## NSF, Vesicle-fusing ATPase, Homo sapiens [P46459] (entries 1 to 254 of 1274)

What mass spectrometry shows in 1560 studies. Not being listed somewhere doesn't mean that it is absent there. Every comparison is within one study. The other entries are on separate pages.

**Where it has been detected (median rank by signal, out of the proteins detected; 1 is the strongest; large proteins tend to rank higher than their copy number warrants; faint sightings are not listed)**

premotor cortex [no. 29 of 3700 (1 study)]
temporal cortex [no. 42 of 4800 (2 studies, 25 to 59)]
CA1 region of hippocampus [no. 45 of 5300 (1 study)]
dentate gyrus [no. 49 of 4900 (1 study)]
perirhinal cortex [no. 57 of 4900 (1 study)]
hippocampus [no. 52 of 4100 (4 studies, 24 to 85)]
prefrontal cortex [no. 33 of 1600 (3 studies, 27 to 1100)]
entorhinal cortex [no. 61 of 4800 (1 study)]
oocytes [no. 46 of 1900 (1 study)]
substantia nigra [no. 64 of 3200 (4 studies, 34 to 140)]
cerebral cortex [no. 90 of 4600 (6 studies, 28 to 1300)]
middle temporal gyrus [no. 76 of 3200 (1 study)]
THP-1 macrophages (Homo sapiens with Vaccinia virus) [no. 110 of 7200 (1 study)]
sensorimotor cortex [no. 81 of 3200 (1 study)]
Purkinje cells [no. 93 of 3400 (1 study)]
iPSC-derived neuronal cells [no. 140 of 7600 (1 study)]
pancreatic neuroendocrine neoplasm [no. 140 of 7000 (1 study)]
OCI-Ly1 cells [no. 170 of 7900 (1 study)]
motor cortex [no. 110 of 3000 (1 study)]
retina [no. 120 of 4100 (2 studies, 50 to 200)]
parietal cortex [no. 130 of 3700 (1 study)]
cerebellum [no. 140 of 3700 (5 studies, 44 to 200)]
pleura [no. 170 of 5500 (1 study)]
iPSC-derived neural cells [no. 210 of 8300 (1 study)]
fibroblasts (Homo sapiens with Human betaherpesvirus 5) [no. 190 of 6900 (1 study)]
amygdala [no. 97 of 1700 (1 study)]
temporal lobe [no. 140 of 3800 (1 study)]
white matter [no. 110 of 2000 (6 studies, 40 to 180)]
medulloblastoma tumor [no. 220 of 8300 (1 study)]
ABC-1 cells [no. 140 of 3300 (1 study)]
osteoblasts [no. 210 of 7100 (1 study)]
occipital cortex [no. 150 of 3800 (1 study)]
brain [no. 150 of 3800 (7 studies, 68 to 550)]
2-cell embryo [no. 200 of 6100 (1 study)]
germinal vesicle oocytes [no. 200 of 6000 (1 study)]
proximal tubular epithelial cells [no. 210 of 6400 (1 study)]
brainstem [no. 170 of 4000 (1 study)]
dorsolateral prefrontal cortex [no. 140 of 2800 (1 study)]
midbrain organoids [no. 180 of 4400 (2 studies, 160 to 200)]
olfactory bulb [no. 160 of 3000 (2 studies, 70 to 240)]
peripheral blood mononuclear cells [no. 220 of 5900 (5 studies, 95 to 1300)]
TT cells [no. 250 of 8100 (1 study)]
cortical organoids [no. 200 of 4800 (5 studies, 78 to 650)]
glioblastoma tumor [no. 160 of 3100 (1 study)]
fibroblasts (Homo sapiens with Murine respirovirus) [no. 250 of 7300 (1 study)]
brain parenchyma [no. 71 of 570 (1 study)]
HFFF2 cells [no. 250 of 6700 (1 study)]
nasal mucosa [no. 200 of 4000 (1 study)]
HFFF-TERT fibroblasts (Homo sapiens with Human betaherpesvirus 5) [no. 260 of 7000 (2 studies, 210 to 320)]
induced neurons [no. 240 of 5900 (5 studies, 150 to 300)]
HFFF-TERT fibroblasts [no. 270 of 6900 (2 studies, 220 to 320)]
HFFF-TERT fibroblasts (Homo sapiens with Vaccinia virus) [no. 280 of 6900 (2 studies, 230 to 320)]
hepatic stellate cells [no. 270 of 6400 (1 study)]
cervical squamous cell carcinoma cells [no. 270 of 6300 (1 study)]
mesangial cells [no. 290 of 6800 (1 study)]
MCF7 and T47D cells [no. 310 of 7400 (1 study)]
frontal cortex [no. 210 of 3500 (6 studies, 30 to 570)]
urothelial tumoroids [no. 230 of 3800 (1 study)]
foreskin fibroblasts [no. 200 of 3000 (3 studies, 120 to 880)]
GSC456 glioblastoma stem cells [no. 310 of 7000 (1 study)]
SNU-C5 cells (Homo sapiens with Escherichia coli) [no. 360 of 9100 (1 study)]
fibroblasts (Homo sapiens with human cytomegalovirus) [no. 310 of 6600 (1 study)]
MRC-5 cells (Homo sapiens with Simian adenovirus Y25 with Severe acute respiratory syndrome coronavirus 2) [no. 290 of 5900 (1 study)]
synovial membrane [no. 320 of 7000 (1 study)]
MDA-MB-231-LM2 cells [no. 290 of 5600 (1 study)]
Hs 578T cells [no. 290 of 5600 (2 studies, 220 to 360)]
HFFF2 cells (Homo sapiens with Human betaherpesvirus 5) [no. 320 of 6800 (1 study)]
differentiated neural progenitor cells [no. 300 of 5900 (1 study)]
cancer cell lines [no. 330 of 6900 (2 studies, 320 to 340)]
SNU-C5 cells [no. 360 of 8000 (1 study)]
osteosarcoma cells [no. 340 of 7100 (1 study)]
SaOS-2 cells [no. 340 of 7000 (1 study)]
COR-L24 cells [no. 390 of 8500 (1 study)]
Ewing sarcoma cells [no. 360 of 7300 (1 study)]
pancreatic islets [no. 300 of 4700 (3 studies, 230 to 310)]
MEL202 R625G-DEG cells [no. 380 of 7900 (1 study)]
RERF-LC-KJ cells [no. 250 of 3300 (1 study)]
exocrine pancreas [no. 330 of 5800 (2 studies, 280 to 380)]
THP-1 cells (Homo sapiens with Semliki Forest virus) [no. 310 of 4900 (1 study)]
PC-3 cells [no. 330 of 5800 (10 studies, middle half 300 to 470)]
3D bone model [no. 250 of 3300 (1 study)]
NALM-6 cells [no. 400 of 8100 (1 study)]
pancreatic β-like cell spheroids [no. 220 of 2400 (1 study)]
THP-1 macrophages [no. 310 of 4800 (9 studies, middle half 190 to 450)]
D283 Med cells [no. 440 of 9600 (1 study)]
N/TERT-1 keratinocytes [no. 370 of 6900 (1 study)]
1BR3-hTERT cells [no. 380 of 7400 (1 study)]
urothelial tumor cells [no. 280 of 3700 (1 study)]
NCI-H660 cells [no. 440 of 9500 (1 study)]
adipose-derived stem cells [no. 260 of 3100 (1 study)]
ovarian clear cell carcinoma cells [no. 360 of 6100 (1 study)]
CHME3 cells [no. 290 of 3800 (1 study)]
iPSC-derived neurons [no. 380 of 6800 (6 studies, 180 to 1700)]
Hep3B2.1-7 cells [no. 380 of 6600 (1 study)]
Mono-Mac-6 cells [no. 370 of 6000 (1 study)]
SNU-423 cells [no. 390 of 6600 (1 study)]
JJN-3 cells [no. 440 of 8400 (1 study)]
placenta barrier model [no. 410 of 7000 (1 study)]
MM6 cells [no. 380 of 5900 (1 study)]
synovial fibroblasts [no. 380 of 6000 (1 study)]
LNCaP AI cells [no. 410 of 6700 (1 study)]
cartilage chondrocytes [no. 280 of 3100 (1 study)]
giant cell tumor of bone cells [no. 420 of 7000 (1 study)]
medulloblastoma [no. 440 of 7700 (2 studies, 210 to 670)]
NUGC-4 cells [no. 240 of 2300 (1 study)]
RC-K8 cells [no. 450 of 7800 (1 study)]
U1 cells (Homo sapiens with Human immunodeficiency virus 1) [no. 410 of 6400 (1 study)]
renal proximal tubular epithelial cells [no. 440 of 7500 (1 study)]
HCCLM3 cells [no. 390 of 5800 (1 study)]
peripheral blood AML blasts [no. 380 of 5500 (1 study)]
myospheres [no. 260 of 2500 (1 study)]
spinal cord [no. 150 of 820 (1 study)]
embryoid bodies [no. 440 of 7200 (1 study)]
A549 cells (Homo sapiens with Simian adenovirus Y25 with Severe acute respiratory syndrome coronavirus 2) [no. 420 of 6400 (1 study)]
kidney tubular epithelial cells [no. 500 of 9200 (1 study)]
metastatic tumor [no. 240 of 2100 (1 study)]
NB1 cells [no. 480 of 8300 (2 studies, 100 to 860)]
MAST109 cells [no. 490 of 8700 (1 study)]
monocytes (Homo sapiens with Zika virus) [no. 280 of 2800 (1 study)]
NCI-H1568 cells [no. 450 of 7200 (1 study)]
PNT1A cells [no. 390 of 5300 (1 study)]
OECM-1 cells [no. 440 of 6700 (1 study)]
GAMG cells [no. 450 of 7000 (2 studies, 280 to 610)]
NCI-H929 cells [no. 500 of 8500 (1 study)]
Huh7 cells (Homo sapiens with SARS coronavirus) [no. 430 of 6500 (1 study)]
Huh7 cells (Homo sapiens with MERS coronavirus) [no. 450 of 6900 (1 study)]
stem cell-derived islets [no. 370 of 4700 (1 study)]
valve interstitial cells [no. 470 of 7600 (1 study)]
vertebra bone marrow [no. 400 of 5400 (1 study)]
H441 cells [no. 470 of 7600 (3 studies, 380 to 480)]
renal proximal tubular epithelial cells (Homo sapiens with BK polyomavirus) [no. 470 of 7500 (1 study)]
GP2d cells [no. 430 of 6200 (1 study)]
bone marrow stromal stem cells [no. 330 of 3700 (1 study)]
LS180 cells [no. 570 of 11000 (1 study)]
iPSC-derived dopaminergic neurons [no. 520 of 8800 (1 study)]
ML-2 cells [no. 420 of 5800 (1 study)]
tumor-associated macrophages [no. 380 of 4700 (2 studies, 320 to 440)]
macrophages [no. 330 of 3600 (2 studies, 270 to 400)]
meninges [no. 290 of 2800 (2 studies, 100 to 480)]
HFF-1 cells (Homo sapiens with Human betaherpesvirus 5) [no. 400 of 5100 (1 study)]
iPSC-derived cortical neurons [no. 420 of 5500 (2 studies, 84 to 750)]
iPSC-derived retinal pigment epithelium [no. 490 of 7600 (1 study)]
A549-hACE2 cells (Homo sapiens with Severe acute respiratory syndrome coronavirus 2) [no. 460 of 6700 (1 study)]
neutrophils [no. 320 of 3100 (4 studies, 180 to 640)]
acute myeloid leukemia cells [no. 370 of 4300 (1 study)]
Burkitt lymphoma tumor [no. 400 of 4900 (1 study)]
blastocyst [no. 440 of 5800 (1 study)]
A549-hACE2 cells [no. 470 of 6700 (1 study)]
Tig120 fibroblasts [no. 340 of 3500 (1 study)]
skin-derived mast cells [no. 370 of 4100 (1 study)]
HPNE cells [no. 410 of 4900 (1 study)]
iPSC-derived astrocytes (Homo sapiens with JC polyomavirus) [no. 510 of 7600 (1 study)]
tumor [no. 470 of 6200 (1 study)]
pericytes [no. 480 of 6500 (1 study)]
HFE145 cells [no. 290 of 2400 (1 study)]
honeycomb cyst airway [no. 360 of 3500 (1 study)]
PL-21 cells [no. 450 of 5700 (1 study)]
cultured cancer cells [no. 550 of 8300 (1 study)]
THP-1 cells (Homo sapiens with Mycobacterium marinum) [no. 330 of 3100 (1 study)]
OCI-AML3 cells [no. 400 of 4300 (3 studies, 270 to 660)]
craniopharyngioma [no. 370 of 3600 (1 study)]
bladder cancer cell lines [no. 420 of 4900 (1 study)]
iPSC-derived cardioids [no. 410 of 4600 (1 study)]
TEX cells [no. 510 of 6800 (1 study)]
cancer-associated fibroblasts [no. 500 of 6700 (2 studies, 290 to 720)]
KMS-34 cells [no. 420 of 4700 (1 study)]
HCA2 fibroblasts [no. 280 of 2000 (1 study)]
sperm [no. 320 of 2600 (9 studies, middle half 170 to 410)]
gastric tumor tissue [no. 240 of 1500 (1 study)]
bone marrow plasma cells [no. 440 of 4900 (2 studies, 150 to 740)]
skeletal muscle myotubes [no. 370 of 3400 (2 studies, 310 to 430)]
WM239A cells [no. 540 of 7200 (1 study)]
medulla oblongata [no. 340 of 2900 (1 study)]
skull bone marrow [no. 420 of 4300 (1 study)]
bone marrow mesenchymal progenitor cells [no. 380 of 3500 (1 study)]
high-grade glioma [no. 380 of 3500 (2 studies, 270 to 480)]
brain capillary [no. 130 of 390 (1 study)]
fibroblasts [no. 490 of 5700 (6 studies, 190 to 640)]
OCI-AML5 cells [no. 500 of 5900 (1 study)]
adipose tissue mast cells [no. 350 of 3000 (1 study)]
pluripotent stem cell-derived neurons [no. 420 of 4100 (1 study)]
intervertebral disc [no. 240 of 1400 (1 study)]
293T cells (Homo sapiens with Severe acute respiratory syndrome coronavirus 2) [no. 570 of 7600 (1 study)]
THP-1 cells [no. 440 of 4400 (19 studies, middle half 310 to 570)]
pelvis bone marrow [no. 490 of 5500 (1 study)]
1321N1 cells [no. 680 of 11000 (1 study)]
BT-549 cells [no. 500 of 5900 (4 studies, 280 to 1100)]
U251 cells [no. 490 of 5400 (3 studies, 460 to 990)]
blood [no. 290 of 2000 (2 studies, 230 to 360)]
cortical neurons [no. 310 of 2200 (1 study)]
infected red blood cells (Plasmodium falciparum with Homo sapiens) [no. 290 of 1900 (1 study)]
lung microvascular endothelial cells [no. 460 of 4600 (1 study)]
bone marrow mesenchymal stem cells [no. 500 of 5500 (2 studies, 320 to 690)]
HFFF-TERT fibroblasts (Homo sapiens with human cytomegalovirus) [no. 520 of 5800 (1 study)]
U937 cells [no. 500 of 5400 (6 studies, 240 to 720)]
KM12L4a cells [no. 510 of 5600 (1 study)]
MD55A3 cells [no. 600 of 7700 (1 study)]
LP-1 cells [no. 620 of 8100 (1 study)]
ME-1 cells [no. 520 of 5800 (1 study)]
LX-2 cells [no. 590 of 7300 (2 studies, 450 to 730)]
hTERT RPE-1 cells [no. 590 of 7100 (3 studies, 480 to 980)]
gastric cancer cell lines [no. 600 of 7500 (1 study)]
HMC3 cells [no. 630 of 8100 (2 studies, 590 to 660)]
T-ALL cells [no. 480 of 4800 (2 studies, 280 to 690)]
mature monocyte-derived dendritic cells [no. 430 of 3800 (1 study)]
SK-N-SH cells (Homo sapiens with Severe acute respiratory syndrome coronavirus 2) [no. 480 of 4600 (1 study)]
cholangiocytes [no. 610 of 7500 (1 study)]
chronic lymphocytic leukemia cells [no. 440 of 3800 (3 studies, 210 to 490)]
HaCaT cells (Homo sapiens with Human alphaherpesvirus 1) [no. 540 of 5800 (1 study)]
CD34+ hematopoietic stem/progenitor cells [no. 590 of 7000 (1 study)]
PSN1 cells [no. 670 of 8900 (1 study)]
MKL-1 cells (Homo sapiens with Merkel cell polyomavirus) [no. 450 of 3900 (1 study)]
liver sinusoidal endothelial cells [no. 590 of 6800 (1 study)]
skin mast cells [no. 390 of 2900 (1 study)]
Flp-In T-REx 293 cells [no. 660 of 8300 (1 study)]
lung tumor [no. 500 of 4700 (5 studies, 370 to 680)]
Ewing sarcoma xenograft tumors (Homo sapiens with Mus musculus) [no. 540 of 5600 (1 study)]
SEM cells [no. 650 of 8100 (1 study)]
peripheral blood leukemia cells [no. 540 of 5600 (3 studies, 440 to 670)]
LNCaP cells [no. 510 of 5000 (8 studies, middle half 380 to 650)]
Calu-3 cells [no. 630 of 7400 (2 studies, 550 to 710)]
HK-2 cells (Homo sapiens with Severe acute respiratory syndrome coronavirus 2) [no. 480 of 4300 (1 study)]
KCNR cells [no. 690 of 8700 (1 study)]
SKM-1 cells [no. 570 of 6000 (1 study)]
Calu-3 cells (Homo sapiens with Severe acute respiratory syndrome coronavirus 2) [no. 640 of 7400 (4 studies, 260 to 780)]
endothelial cells [no. 490 of 4300 (1 study)]
neural retina [no. 210 of 810 (1 study)]
low-grade serous ovarian cancer cells [no. 430 of 3400 (1 study)]
iPSC-derived microglia [no. 520 of 4800 (4 studies, 160 to 780)]
glioblastoma [no. 440 of 3400 (8 studies, middle half 320 to 540)]
meibomian gland carcinoma cells [no. 460 of 3800 (1 study)]
QH cells [no. 450 of 3500 (1 study)]
KM12 cells [no. 560 of 5500 (2 studies, 420 to 700)]
urothelial cells [no. 660 of 7500 (1 study)]
bone marrow mesenchymal stromal cells [no. 530 of 4800 (2 studies, 500 to 560)]
glioblastoma stem cells [no. 410 of 2900 (2 studies, 260 to 570)]
astrocytes (Homo sapiens with Severe acute respiratory syndrome coronavirus 2) [no. 570 of 5600 (1 study)]
lentoid bodies [no. 720 of 8700 (1 study)]
PeTa cells [no. 470 of 3700 (1 study)]
organotypic epidermis [no. 630 of 6700 (1 study)]
pancreas [no. 460 of 3600 (6 studies, 360 to 660)]
pheochromocytoma cells [no. 460 of 3600 (1 study)]
prostate tumor xenograft [no. 300 of 1500 (1 study)]
VCaP cells [no. 610 of 6300 (2 studies, 340 to 880)]
iPSC-derived macrophages [no. 520 of 4500 (4 studies, 360 to 700)]
451Lu cells [no. 490 of 4000 (1 study)]
urothelial cells (Homo sapiens with BK polyomavirus) [no. 670 of 7500 (1 study)]
astrocytes (Homo sapiens with Human immunodeficiency virus 1 with Severe acute respiratory syndrome coronavirus 2) [no. 580 of 5600 (1 study)]
ovarian carcinoma [no. 520 of 4400 (1 study)]
OPM-2 cells [no. 700 of 8100 (1 study)]
SW1463 cells [no. 720 of 8600 (1 study)]
Mast97 cells [no. 730 of 8700 (1 study)]
luminal progenitor cells [no. 600 of 5800 (1 study)]
MKN45 cells [no. 390 of 2400 (1 study)]